**Felis catus GPD2, Glycerol-3-phosphate dehydrogenase, mitochondrial [A0ABI7ZWU8]**

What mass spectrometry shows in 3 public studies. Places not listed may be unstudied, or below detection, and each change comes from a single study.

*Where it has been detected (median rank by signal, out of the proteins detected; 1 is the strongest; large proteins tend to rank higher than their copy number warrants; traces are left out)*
* brain — no. 190 of 1300 (1 study)
* skeletal muscle — no. 640 of 2100 (1 study)
* renal cortex — no. 1700 of 2600 (1 study)